Bordetella pertussis Co-chaperone protein HscB homolog (hscB)

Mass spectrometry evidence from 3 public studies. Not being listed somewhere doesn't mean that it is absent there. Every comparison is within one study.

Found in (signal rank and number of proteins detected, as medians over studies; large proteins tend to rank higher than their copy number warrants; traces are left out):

• cultured cells [rank 1000 of 1900 (2 studies, 960 to 1000)]

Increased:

• hfq deletion vs wild type, both in iron-depleted medium — Bordetella pertussis Tohama I cultured in Steiner-Scholte medium — 9.3-fold (n=4)
• iron-depleted vs iron-replete medium, wild type — Bordetella pertussis Tohama I cultured in Steiner-Scholte medium — 2.3-fold (n=4)
• iron-depleted vs iron-replete medium, hfq mutant — Bordetella pertussis Tohama I cultured in Steiner-Scholte medium — 18-fold (n=4)